Isocitrate dehydrogenase [NADP] (icd) in Escherichia coli [P08200]

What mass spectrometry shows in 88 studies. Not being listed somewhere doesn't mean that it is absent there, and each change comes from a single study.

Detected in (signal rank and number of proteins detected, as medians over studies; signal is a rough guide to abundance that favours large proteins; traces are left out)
- cultured cells (Escherichia coli with Piromyces finnis): #8 of 1600 (1 study)
- biofilm: #32 of 2100 (2 studies, 14 to 49)
- cultured cells: #40 of 1600 (68 studies, middle half 14 to 82)
- adhered cells: #52 of 1000 (1 study)
- cultured cells (Escherichia coli with Escherichia phage hildybeyeler): #110 of 2400 (1 study)
- cultured cells (Escherichia coli with Escherichia virus T7): #120 of 2700 (1 study)
- cultured cells (Escherichia coli with Eggerthella lenta): #180 of 1300 (1 study)
- SNU-C5 cells (Homo sapiens with Escherichia coli): #2300 of 9100 (1 study)

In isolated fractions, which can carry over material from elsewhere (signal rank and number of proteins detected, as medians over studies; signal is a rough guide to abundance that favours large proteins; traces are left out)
- cultured cells, protein aggregates: #3 of 2400 (1 study)
- culture medium (Escherichia phage lambda with Escherichia coli): #11 of 1500 (1 study)
- cultured cells, soluble fraction: #40 of 2100 (1 study)
- cultured cells, OOPS interphase: #47 of 1100 (1 study)
- cultured cells, outer membrane: #34 of 400 (1 study)
- cultured cells, Tris-soluble fraction: #52 of 830 (1 study)
- cultured cells, insoluble fraction: #78 of 1500 (4 studies, 69 to 170)
- cultured cells, inclusion bodies: #95 of 1100 (1 study)
- cultured cells, 30S ribosomal particles: #120 of 1000 (1 study)
- cultured cells, 20S particles: #130 of 1100 (1 study)
- cultured cells, membrane vesicles: #160 of 1500 (1 study)
- cultured cells, cell surface: #110 of 700 (1 study)
- cultured cells, membrane vesicles, gradient fraction 10: #140 of 1100 (1 study)
- cultured cells, membrane vesicles, gradient fraction 11: #180 of 1900 (1 study)
- cultured cells, membrane vesicles, gradient fraction 8: #200 of 2000 (1 study)
- cultured cells, soluble high molecular weight fraction: #220 of 1800 (1 study)
- cultured cells, membranes: #230 of 1600 (2 studies, 160 to 300)
- cultured cells, membrane vesicles, gradient fraction 7: #260 of 2000 (1 study)
- cultured cells, membrane vesicles, gradient fraction 6: #350 of 2000 (1 study)
- cultured cells, 40S particles: #270 of 1000 (1 study)
- cultured cells, membrane vesicles, gradient fraction 5: #470 of 2000 (1 study)
- cultured cells, membrane vesicles, gradient fraction 4: #540 of 2000 (1 study)

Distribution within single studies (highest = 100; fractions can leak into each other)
- fractions of cultured cells: membrane vesicles 100, membrane vesicles, gradient fraction 8 97, membrane vesicles, gradient fraction 11 90, membrane vesicles, gradient fraction 10 82, down to membrane vesicles, gradient fraction 3 37
- fractions of cultured cells: Tris-soluble fraction 100, Tris/Triton X-100-soluble fraction 3

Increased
- Escherichia coli K-12 MG1655 cells | L31 deletion vs wild type | 1.9x (n=3)
- Escherichia coli MG1655 cells grown in LB | dnaKJ deletion vs wild type | 2x (n=2)
- Escherichia coli MG1655 cells grown in LB | dnaKJ and lon deletion vs wild type | 2x (n=2)
- Escherichia coli BW25113 cultures carrying the pMW118 vector | ssrA deletion vs wild type, both with pMW118 vector | 1.5x (n=3)
- Escherichia coli W3110 Δrha cells carrying a rhamnose-inducible expression vector, grown in LB | periplasmic hGH production (DsbA signal peptide) vs empty vector | 1.6x (n=3)
- uropathogenic Escherichia coli CFT073 cells grown in MOPS glucose minimal medium | aerobic vs anaerobic growth, wild type | 4.6x (n=3)
- Escherichia coli K-12 MG1655 cells grown in MOPS glucose minimal medium | aerobic vs anaerobic growth, wild type | 3.8x (n=3)
- Escherichia coli K-12 DH5α cells grown in M9LB medium | exponential phase vs lag phase | 1.3x (n=3)
- OOPS interphase (protein-RNA adducts) from UV-cross-linked Escherichia coli K-12 DH5α cells grown in M9LB medium | exponential phase vs lag phase | 1.6x (n=3)
- Escherichia coli K-12 MG1655 cells grown in Gutnick minimal medium and nitrogen-starved for 24 h | hfq deletion vs wild type | 1.4x (n=3)
- Escherichia coli K-12 MG1655 cultures in minimal medium | 0.45 mM glyphosate from start (chronic) vs vehicle control | 1.8x (n=3)
- Escherichia coli K-12 MG1655 cultures in minimal medium | 0.95 mM glyphosate from start (chronic) vs vehicle control | 2.6x (n=3)
- engineered formatotrophic Escherichia coli K4 strains | evolved K4Me1 vs K4e parental strain | 1.8x (n=3)
- engineered formatotrophic Escherichia coli K4 strains | evolved K4Me2 vs K4e parental strain | 1.8x (n=3)
- Escherichia coli BLR(DE3) cells grown in Luria Bertani broth | stationary phase (22 h) vs exponential phase (3 h) | 4x (n=5)
- human SNU-C5 colorectal cancer cells | EPEC-0 infection (2 h) vs uninfected | 10x (n=2)
- human SNU-C5 colorectal cancer cells | EPEC-1 infection (2 h) vs uninfected | 55x (n=2)
- human SNU-C5 colorectal cancer cells | EPEC-2 infection (2 h) vs uninfected | 39x (n=2)
- human SNU-C5 colorectal cancer cells | EPEC-1 TirAA infection (2 h) vs uninfected | 60x (n=2)

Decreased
- Escherichia coli K-12 cells growing in LB | 90 min outgrowth vs stationary phase (0 min) | 2.7x (n=2)
- Escherichia coli K-12 DH5α cells grown in M9LB medium | early stationary phase vs exponential phase | 1.6x (n=3)
- OOPS interphase (protein-RNA adducts) from UV-cross-linked Escherichia coli K-12 DH5α cells grown in M9LB medium | early stationary phase vs exponential phase | 1.6x (n=3)
- Escherichia coli ATCC 25922 grown to early stationary phase in Mueller-Hinton broth | nitroxoline-resistant mutant M1 vs wild type | 1.8x (n=4)
- Escherichia coli ATCC 25922 grown to early stationary phase in Mueller-Hinton broth | nitroxoline-resistant mutant M7 vs wild type | 1.6x (n=4)
- Escherichia coli ATCC 25922 grown to early stationary phase in Mueller-Hinton broth | nitroxoline-resistant mutant M10 vs wild type | 3.5x (n=4)
- Escherichia coli K-12 MG1655 cultures | lon E240K suppressor vs rnpA49 parent, both at 30 C | 1.5x (n=2)
- Escherichia coli K-12 MG1655 cultures | lon E240K suppressor vs rnpA49 parent, both at 40 C | 1.7x (n=2)
- Escherichia coli K-12 MG1655 cultures | 5x rnpA49 amplification vs rnpA49 parent, both at 40 C | 1.3x (n=2)
- Escherichia coli BW25113 cells grown anaerobically in LB with nitrate | tusA deletion vs wild type | 2x (n=3)
- Escherichia coli BW25113 cells grown anaerobically in LB with nitrate | mnmA deletion vs wild type | 1.5x (n=3)

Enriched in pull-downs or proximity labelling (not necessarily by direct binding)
- streptavidin pull-downs from wild-type Escherichia coli cell lysate | Ap3A photoaffinity probe with UV vs beads only | 14x (n=3)
- streptavidin pull-downs from wild-type Escherichia coli cell lysate | Ap3A photoaffinity probe vs control compound con-1 | 18x (n=3)
- streptavidin pull-downs from wild-type Escherichia coli cell lysate | Ap3A photoaffinity probe with UV vs without UV | 6.8x (n=3)
- probe-labelled proteins enriched from live Escherichia coli K12 ΔpdxJ cells | PL5 probe enrichment vs DMSO | 4.1x (n=3)
- probe-labelled proteins enriched from live Escherichia coli K12 ΔpdxJ cells | PL7 probe enrichment vs DMSO | 2.2x (n=3)
- probe-labelled proteins enriched from live Escherichia coli K12 ΔpdxJ cells | PL8 probe enrichment vs DMSO | 3.7x (n=3)
- probe-labelled proteins enriched from live Escherichia coli K12 ΔpdxJ cells | PL10 probe enrichment vs DMSO | 7.6x (n=3)
- photoaffinity probe streptavidin pull-downs from Escherichia coli K-12 lysate | phosphohistidine analog probe pull-down vs methyl control probe pull-down | 4.5x (n=3)

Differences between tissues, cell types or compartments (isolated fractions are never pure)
- Escherichia coli K-12 MG1655 cells grown in LB to early stationary phase | Tris/Triton X-100-soluble fraction vs Tris-soluble fraction | 20x lower (n=3)
- Escherichia coli cultured cells | outer membrane vesicles vs parent whole bacteria | 16x lower (n=3)